# PF3D7_1226400 Mic1 domain-containing protein, Plasmodium falciparum

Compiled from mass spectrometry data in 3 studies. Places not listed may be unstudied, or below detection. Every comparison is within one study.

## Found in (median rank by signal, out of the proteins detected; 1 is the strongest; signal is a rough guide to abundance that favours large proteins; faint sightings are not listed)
* cultured cells — no. 1600 of 3800 (2 studies, 1500 to 1600)
* asexual blood stage (Plasmodium falciparum with Homo sapiens) — no. 2100 of 5900 (1 study)
* gametocytes — no. 2400 of 4300 (1 study)